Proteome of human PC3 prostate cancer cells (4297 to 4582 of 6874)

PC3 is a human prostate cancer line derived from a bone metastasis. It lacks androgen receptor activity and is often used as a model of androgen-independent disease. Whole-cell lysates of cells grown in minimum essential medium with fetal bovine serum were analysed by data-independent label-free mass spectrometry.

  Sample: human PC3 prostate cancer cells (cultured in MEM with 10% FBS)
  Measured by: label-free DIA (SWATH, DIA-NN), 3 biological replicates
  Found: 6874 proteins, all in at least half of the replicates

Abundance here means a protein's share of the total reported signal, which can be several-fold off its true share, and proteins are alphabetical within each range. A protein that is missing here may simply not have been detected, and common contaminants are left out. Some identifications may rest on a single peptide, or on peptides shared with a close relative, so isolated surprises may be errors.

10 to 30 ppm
symbol,accession,protein
ABCB8,Q9NUT2,Mitochondrial potassium channel ATP-binding subunit
ACAD11,Q709F0,Acyl-CoA dehydrogenase family member 11
ACSM3,Q53FZ2,"Acyl-coenzyme A synthetase ACSM3, mitochondrial"
ACTR1B,P42025,Beta-centractin
ADAM10,O14672,Disintegrin and metalloproteinase domain-containing protein 10
ADPGK,Q9BRR6,ADP-dependent glucokinase
AFMID,Q63HM1,Kynurenine formamidase
AGO1,Q9UL18,Protein argonaute-1
AKAP8,O43823,A-kinase anchor protein 8
ALG10,Q5BKT4,"Dol-P-Glc:Glc(2)Man(9)GlcNAc(2)-PP-Dol alpha-1,2-glucosyltransferase"
ALG11,Q2TAA5,"GDP-Man:Man(3)GlcNAc(2)-PP-Dol alpha-1,2-mannosyltransferase"
ALG13,Q9NP73,UDP-N-acetylglucosamine transferase subunit ALG13
ALKBH4,Q9NXW9,Alpha-ketoglutarate-dependent dioxygenase alkB homolog 4
ANAPC2,Q9UJX6,Anaphase-promoting complex subunit 2
ANKRD52,Q8NB46,Serine/threonine-protein phosphatase 6 regulatory ankyrin repeat subunit C
ARFGEF3,Q5TH69,Brefeldin A-inhibited guanine nucleotide-exchange protein 3
ARHGAP12,Q8IWW6,Rho GTPase-activating protein 12
ARHGAP35,Q9NRY4,Rho GTPase-activating protein 35
ARL2BP,Q9Y2Y0,ADP-ribosylation factor-like protein 2-binding protein
ASF1B,Q9NVP2,Histone chaperone ASF1B
ASH2L,Q9UBL3,Set1/Ash2 histone methyltransferase complex subunit ASH2
ATG4B,Q9Y4P1,Cysteine protease ATG4B
ATG5,Q9H1Y0,Autophagy protein 5
ATG9A,Q7Z3C6,Autophagy-related protein 9A
ATM,Q13315,Serine-protein kinase ATM
ATP11C,Q8NB49,Phospholipid-transporting ATPase IG
ATP6V0A2,Q9Y487,V-type proton ATPase 116 kDa subunit a 2
ATP9B,O43861,Probable phospholipid-transporting ATPase IIB
ATRAID,Q6UW56,All-trans retinoic acid-induced differentiation factor
ATRX,P46100,Transcriptional regulator ATRX
AURKA,O14965,Aurora kinase A
AURKAIP1,Q9NWT8,Small ribosomal subunit protein mS38
BAG1,Q99933,BAG family molecular chaperone regulator 1
BAZ1B,Q9UIG0,Tyrosine-protein kinase BAZ1B
BCKDK,O14874,Branched-chain alpha-ketoacid dehydrogenase kinase
BCS1L,Q9Y276,Mitochondrial chaperone BCS1
BPNT2,Q9NX62,"Golgi-resident adenosine 3',5'-bisphosphate 3'-phosphatase"
BRCC3,P46736,Lys-63-specific deubiquitinase BRCC36
C17orf75,Q9HAS0,Protein Njmu-R1
CC2D1B,Q5T0F9,Coiled-coil and C2 domain-containing protein 1B
CCDC59,Q9P031,Thyroid transcription factor 1-associated protein 26
CCDC92,Q53HC0,Coiled-coil domain-containing protein 92
CCDC9B,Q6ZUT6,Coiled-coil domain-containing protein 9B
CDC42BPA,Q5VT25,Serine/threonine-protein kinase MRCK alpha
CEMIP2,Q9UHN6,Cell surface hyaluronidase CEMIP2
CERS4,Q9HA82,Ceramide synthase 4
CERT1,Q9Y5P4,Ceramide transfer protein
CLDN4,O14493,Claudin-4
CLIC3,O95833,Chloride intracellular channel protein 3
CLN5,O75503,Bis(monoacylglycero)phosphate synthase CLN5
CNOT10,Q9H9A5,CCR4-NOT transcription complex subunit 10
CNOT7,Q9UIV1,CCR4-NOT transcription complex subunit 7
COA6,Q5JTJ3,Cytochrome c oxidase assembly factor 6 homolog
COBLL1,Q53SF7,Cordon-bleu protein-like 1
CRIPT,Q9P021,Cysteine-rich PDZ-binding protein
CSRP2,Q16527,Cysteine and glycine-rich protein 2
CUTC,Q9NTM9,Copper homeostasis protein cutC homolog
CWC22,Q9HCG8,Pre-mRNA-splicing factor CWC22 homolog
DCAF16,Q9NXF7,DDB1- and CUL4-associated factor 16
DCBLD2,Q96PD2,"Discoidin, CUB and LCCL domain-containing protein 2"
DCTN6,O00399,Dynactin subunit 6
DDX49,Q9Y6V7,Probable ATP-dependent RNA helicase DDX49
DHRS3,O75911,Short-chain dehydrogenase/reductase 3
DIMT1,Q9UNQ2,Dimethyladenosine transferase
DMAC2L,Q99766,"ATP synthase subunit s, mitochondrial"
DNAJB14,Q8TBM8,DnaJ homolog subfamily B member 14
DNAJB2,P25686,DnaJ homolog subfamily B member 2
DOCK11,Q5JSL3,Dedicator of cytokinesis protein 11
DPF2,Q92785,Zinc finger protein ubi-d4
DPH1,Q9BZG8,2-(3-amino-3-carboxypropyl)histidine synthase subunit 1
DPH5,Q9H2P9,Diphthine methyl ester synthase
ECE1,P42892,Endothelin-converting enzyme 1
ECT2,Q9H8V3,Protein ECT2
EDEM3,Q9BZQ6,ER degradation-enhancing alpha-mannosidase-like protein 3
EFR3A,Q14156,Protein EFR3 homolog A
EHBP1L1,Q8N3D4,EH domain-binding protein 1-like protein 1
ELOVL1,Q9BW60,Very long chain fatty acid elongase 1
ERCC3,P19447,General transcription and DNA repair factor IIH helicase/translocase subunit XPB
ERLIN1,O75477,Erlin-1
ERN1,O75460,Serine/threonine-protein kinase/endoribonuclease IRE1
ETNK1,Q9HBU6,Ethanolamine kinase 1
FADS1,O60427,Acyl-CoA (8-3)-desaturase
FAM184A,Q8NB25,Protein FAM184A
FAM20B,O75063,Glycosaminoglycan xylosylkinase
FKBP15,Q5T1M5,FK506-binding protein 15
FMNL2,Q96PY5,Formin-like protein 2
GCFC2,P16383,Intron Large complex component GCFC2
GHDC,Q8N2G8,GH3 domain-containing protein
GOLM2,Q6P4E1,Protein GOLM2
GPATCH8,Q9UKJ3,G patch domain-containing protein 8
GPN1,Q9HCN4,GPN-loop GTPase 1
GSK3A,P49840,Glycogen synthase kinase-3 alpha
HAUS1,Q96CS2,HAUS augmin-like complex subunit 1
HDDC2,Q7Z4H3,5'-deoxynucleotidase HDDC2
HECTD3,Q5T447,E3 ubiquitin-protein ligase HECTD3
HERC2,O95714,E3 ubiquitin-protein ligase HERC2
HMCES,Q96FZ2,Abasic site processing protein HMCES
HPF1,Q9NWY4,Histone PARylation factor 1
HS2ST1,Q7LGA3,Heparan sulfate 2-O-sulfotransferase 1
HSCB,Q8IWL3,Iron-sulfur cluster co-chaperone protein HscB
HTT,P42858,Huntingtin
IFT81,Q8WYA0,Intraflagellar transport protein 81 homolog
IGSF8,Q969P0,Immunoglobulin superfamily member 8
INTS7,Q9NVH2,Integrator complex subunit 7
IPO11,Q9UI26,Importin-11
IRAK1,P51617,Interleukin-1 receptor-associated kinase 1
IRAK4,Q9NWZ3,Interleukin-1 receptor-associated kinase 4
IRF9,Q00978,Interferon regulatory factor 9
ISCA1,Q9BUE6,"Iron-sulfur cluster assembly 1 homolog, mitochondrial"
ISG20,Q96AZ6,Interferon-stimulated gene 20 kDa protein
KCT2,Q8NC54,Keratinocyte-associated transmembrane protein 2
KCTD10,Q9H3F6,BTB/POZ domain-containing adapter for CUL3-mediated RhoA degradation protein 3
KDM3B,Q7LBC6,Lysine-specific demethylase 3B
KDM5C,P41229,Lysine-specific demethylase 5C
KGD4,P82909,Alpha-ketoglutarate dehydrogenase component 4
KIAA0930,Q6ICG6,Uncharacterized protein KIAA0930
KIAA1143,Q96AT1,Uncharacterized protein KIAA1143
KIF3B,O15066,Kinesin-like protein KIF3B
KLHL42,Q9P2K6,Kelch-like protein 42
KNSTRN,Q9Y448,Small kinetochore-associated protein
KRTCAP2,Q8N6L1,Dolichyl-diphosphooligosaccharide--protein glycosyltransferase subunit KCP2
LAMB3,Q13751,Laminin subunit beta-3
LRCH1,Q9Y2L9,Leucine-rich repeat and calponin homology domain-containing protein 1
LTV1,Q96GA3,Protein LTV1 homolog
MANBA,O00462,Beta-mannosidase
MAP3K4,Q9Y6R4,Mitogen-activated protein kinase kinase kinase 4
MAP4K3,Q8IVH8,Mitogen-activated protein kinase kinase kinase kinase 3
MARK3,P27448,MAP/microtubule affinity-regulating kinase 3
MBD2,Q9UBB5,Methyl-CpG-binding domain protein 2
MCL1,Q07820,Induced myeloid leukemia cell differentiation protein Mcl-1
MCOLN3,Q8TDD5,Mucolipin-3
MED24,O75448,Mediator of RNA polymerase II transcription subunit 24
MED27,Q6P2C8,Mediator of RNA polymerase II transcription subunit 27
METTL9,Q9H1A3,Protein-L-histidine N-pros-methyltransferase
MFSD3,Q96ES6,Major facilitator superfamily domain-containing protein 3
MFSD5,Q6N075,Molybdate-anion transporter
MISP,Q8IVT2,Mitotic interactor and substrate of PLK1
MKKS,Q9HB66,Alternative protein MKKS
MMAB,Q96EY8,Corrinoid adenosyltransferase MMAB
MPHOSPH10,O00566,U3 small nucleolar ribonucleoprotein protein MPP10
MRPL51,Q4U2R6,Large ribosomal subunit protein mL51
MSANTD2,Q6P1R3,Myb/SANT-like DNA-binding domain-containing protein 2
MSRA,Q9UJ68,Mitochondrial peptide methionine sulfoxide reductase
MTA1,Q13330,Metastasis-associated protein MTA1
MTCL2,O94964,Microtubule cross-linking factor 2
NAA16,Q6N069,"N-alpha-acetyltransferase 16, NatA auxiliary subunit"
NAT1,P18440,Arylamine N-acetyltransferase 1
NCAPG,Q9BPX3,Condensin complex subunit 3
NCAPH,Q15003,Condensin complex subunit 2
NDUFAF6,Q330K2,"NADH dehydrogenase (ubiquinone) complex I, assembly factor 6"
NFIB,O00712,Nuclear factor 1 B-type
NFKBIB,Q15653,NF-kappa-B inhibitor beta
NFYB,P25208,Nuclear transcription factor Y subunit beta
NIFK,Q9BYG3,MKI67 FHA domain-interacting nucleolar phosphoprotein
NISCH,Q9Y2I1,Nischarin
NLN,Q9BYT8,"Neurolysin, mitochondrial"
NOP53,Q9NZM5,Ribosome biogenesis protein NOP53
NR2C2AP,Q86WQ0,Nuclear receptor 2C2-associated protein
NUDT22,Q9BRQ3,Uridine diphosphate glucose pyrophosphatase NUDT22
NUP35,Q8NFH5,Nucleoporin NUP35
ODR4,Q5SWX8,Protein odr-4 homolog
OXR1,Q8N573,Oxidation resistance protein 1
PAFAH2,Q99487,"Platelet-activating factor acetylhydrolase 2, cytoplasmic"
PAM,P19021,Peptidyl-glycine alpha-amidating monooxygenase
PANK2,Q9BZ23,"Pantothenate kinase 2, mitochondrial"
PANX1,Q96RD7,Pannexin-1
PARP12,Q9H0J9,Protein mono-ADP-ribosyltransferase PARP12
PATJ,Q8NI35,InaD-like protein
PDCL,Q13371,Phosducin-like protein
PDE4DIP,Q5VU43,Myomegalin
PDF,Q9HBH1,"Peptide deformylase, mitochondrial"
PEX3,P56589,Peroxisomal biogenesis factor 3
PGK2,P07205,Phosphoglycerate kinase 2
PIGG,Q5H8A4,"GPI ethanolamine phosphate transferase 2, catalytic subunit"
PIP5K1A,Q99755,Phosphatidylinositol 4-phosphate 5-kinase type-1 alpha
PLGRKT,Q9HBL7,Plasminogen receptor (KT)
PNISR,Q8TF01,Arginine/serine-rich protein PNISR
POLR1B,Q9H9Y6,DNA-directed RNA polymerase I subunit RPA2
POLRMT,O00411,"DNA-directed RNA polymerase, mitochondrial"
POMP,Q9Y244,Proteasome maturation protein
POP4,O95707,Ribonuclease P protein subunit p29
PPIL3,Q9H2H8,Peptidyl-prolyl cis-trans isomerase-like 3
PPM1F,P49593,Protein phosphatase 1F
PPP1R9B,Q96SB3,Neurabin-2
PPP4R2,Q9NY27,Serine/threonine-protein phosphatase 4 regulatory subunit 2
PREPL,Q4J6C6,Prolyl endopeptidase-like
PRMT3,O60678,Protein arginine N-methyltransferase 3
PRUNE1,Q86TP1,Exopolyphosphatase PRUNE1
PSMB10,P40306,Proteasome subunit beta type-10
PTBP3,O95758,Polypyrimidine tract-binding protein 3
PTGR3,Q8N4Q0,Prostaglandin reductase 3
PTPRK,Q15262,Receptor-type tyrosine-protein phosphatase kappa
PXMP2,Q9NR77,Peroxisomal membrane protein 2
PYM1,Q9BRP8,Partner of Y14 and mago
RAB11FIP5,Q9BXF6,Rab11 family-interacting protein 5
RAB4B,P61018,Ras-related protein Rab-4B
RABEP1,Q15276,Rab GTPase-binding effector protein 1
RABGEF1,Q9UJ41,Rab5 GDP/GTP exchange factor
RALGPS2,Q86X27,Ras-specific guanine nucleotide-releasing factor RalGPS2
RB1,P06400,Retinoblastoma-associated protein
RECQL5,O94762,ATP-dependent DNA helicase Q5
RETREG2,Q8NC44,Reticulophagy regulator 2
REXO4,Q9GZR2,RNA exonuclease 4
RFX1,P22670,MHC class II regulatory factor RFX1
RICTOR,Q6R327,Rapamycin-insensitive companion of mTOR
RIF1,Q5UIP0,Telomere-associated protein RIF1
RINT1,Q6NUQ1,RAD50-interacting protein 1
RIOK2,Q9BVS4,Serine/threonine-protein kinase RIO2
RNF123,Q5XPI4,E3 ubiquitin-protein ligase RNF123
RNF167,Q9H6Y7,E3 ubiquitin-protein ligase RNF167
RNF25,Q96BH1,E3 ubiquitin-protein ligase RNF25
RPP40,O75818,Ribonuclease P protein subunit p40
RRP36,Q96EU6,Ribosomal RNA processing protein 36 homolog
RRP8,O43159,Ribosomal RNA-processing protein 8
SAC3D1,A6NKF1,SAC3 domain-containing protein 1
SBF1,O95248,Myotubularin-related protein 5
SCIN,Q9Y6U3,Scinderin
SDAD1,Q9NVU7,Protein SDA1 homolog
SDR39U1,Q9NRG7,Epimerase family protein SDR39U1
SELENOF,O60613,Selenoprotein F
SEMA4B,Q9NPR2,Semaphorin-4B
SEPTIN4,O43236,Septin-4
SFSWAP,Q12872,"Splicing factor, suppressor of white-apricot homolog"
SIPA1,Q96FS4,Signal-induced proliferation-associated protein 1
SLC25A15,Q9Y619,Mitochondrial ornithine transporter 1
SLC27A2,O14975,Long-chain fatty acid transport protein 2
SLTM,Q9NWH9,SAFB-like transcription modulator
SMG7,Q92540,Nonsense-mediated mRNA decay factor SMG7
SNX15,Q9NRS6,Sorting nexin-15
SNX7,Q9UNH6,Sorting nexin-7
SNX8,Q9Y5X2,Sorting nexin-8
SPAST,Q9UBP0,Spastin
SPDL1,Q96EA4,Protein Spindly
SPNS1,Q9H2V7,Protein spinster homolog 1
STAP2,Q9UGK3,Signal-transducing adaptor protein 2
STAT3,P40763,Signal transducer and activator of transcription 3
STK4,Q13043,Serine/threonine-protein kinase 4
SUDS3,Q9H7L9,Sin3 histone deacetylase corepressor complex component SDS3
SURF6,O75683,Surfeit locus protein 6
SYTL1,Q8IYJ3,Synaptotagmin-like protein 1
TAMM41,Q96BW9,"Phosphatidate cytidylyltransferase, mitochondrial"
TAOK1,Q7L7X3,Serine/threonine-protein kinase TAO1
TATDN3,Q17R31,Deoxyribonuclease TATDN3
TBC1D10B,Q4KMP7,TBC1 domain family member 10B
TBC1D8B,Q0IIM8,TBC1 domain family member 8B
TBCE,Q15813,Tubulin-specific chaperone E
TCEAL3,Q969E4,Transcription elongation factor A protein-like 3
TGM2,P21980,Protein-glutamine gamma-glutamyltransferase 2
THNSL1,Q8IYQ7,Threonine synthase-like 1
THOC6,Q86W42,THO complex subunit 6
TM7SF3,Q9NS93,Transmembrane 7 superfamily member 3
TMEM120A,Q9BXJ8,Transmembrane protein 120A
TMEM131,Q92545,Transmembrane protein 131
TMEM160,Q9NX00,Transmembrane protein 160
TMEM179B,Q7Z7N9,Transmembrane protein 179B
TMEM192,Q8IY95,Transmembrane protein 192
TNIP1,Q15025,TNFAIP3-interacting protein 1
TNRC6B,Q9UPQ9,Trinucleotide repeat-containing gene 6B protein
TOM1,O60784,Target of Myb1 membrane trafficking protein
TOR1A,O14656,Torsin-1A
TPD52L1,Q16890,Tumor protein D53
TRA2A,Q13595,Transformer-2 protein homolog alpha
TRIM33,Q9UPN9,E3 ubiquitin-protein ligase TRIM33
TRMT11,Q7Z4G4,tRNA (guanine(10)-N(2))-methyltransferase TRMT11
TRRAP,Q9Y4A5,Transformation/transcription domain-associated protein
TTC19,Q6DKK2,"Tetratricopeptide repeat protein 19, mitochondrial"
TTC39C,Q8N584,Tetratricopeptide repeat protein 39C
TTI1,O43156,TELO2-interacting protein 1 homolog
TUSC3,Q13454,Dolichyl-diphosphooligosaccharide--protein glycosyltransferase subunit TUSC3
TXNRD2,Q9NNW7,"Thioredoxin reductase 2, mitochondrial"
UNC93B1,Q9H1C4,Protein unc-93 homolog B1
URI1,O94763,Unconventional prefoldin RPB5 interactor 1
USP36,Q9P275,Ubiquitin carboxyl-terminal hydrolase 36
VIPAS39,Q9H9C1,Spermatogenesis-defective protein 39 homolog
WDR33,Q9C0J8,pre-mRNA 3' end processing protein WDR33
WDR37,Q9Y2I8,WD repeat-containing protein 37
WDR91,A4D1P6,WD repeat-containing protein 91
YIF1B,Q5BJH7,Protein YIF1B
YIPF1,Q9Y548,Protein YIPF1
YY1,P25490,Transcriptional repressor protein YY1
ZC3H12B,Q5HYM0,Probable ribonuclease ZC3H12B
ZC3H7B,Q9UGR2,Zinc finger CCCH domain-containing protein 7B
ZMYM3,Q14202,Zinc finger MYM-type protein 3
ZNF503,Q96F45,Zinc finger protein 503
ZNHIT2,Q9UHR6,Zinc finger HIT domain-containing protein 2
ZZEF1,O43149,Zinc finger ZZ-type and EF-hand domain-containing protein 1